Title: PG 16:0_17:1

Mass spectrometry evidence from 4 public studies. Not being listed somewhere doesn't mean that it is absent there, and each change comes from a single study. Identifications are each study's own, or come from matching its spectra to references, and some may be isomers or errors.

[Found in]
stool (Homo sapiens)	1 study
skeletal muscle (Mus musculus)	1 study
liver (Mus musculus)	1 study
liver tumor (Mus musculus)	1 study
cultured cells (Mycoplasma mycoides)	1 study